== At4g11160, Translation initiation factor 2%2C small GTP-binding protein, Arabidopsis thaliana ==

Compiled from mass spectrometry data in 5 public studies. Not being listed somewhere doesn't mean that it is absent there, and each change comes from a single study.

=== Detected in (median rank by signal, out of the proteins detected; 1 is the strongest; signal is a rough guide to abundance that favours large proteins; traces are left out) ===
  whole plant	#3800 of 10000 (1 study)
  mature pollen	#2600 of 3700 (1 study)

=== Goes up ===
  leaves of mature rosette of Arabidopsis thaliana; ciaf1-1 mutant vs wild type Col-0: 1.3× (n=2)
  seedlings of Arabidopsis thaliana Col-0; 150 mM NaCl for 2 days vs untreated, in Col-0: 3.5× (n=3)

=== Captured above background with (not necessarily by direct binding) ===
  anti-HA pull-downs from mitochondria purified from Arabidopsis thaliana; mtIF3-HA pull-down vs wild-type control pull-down: 7.8× (n=2)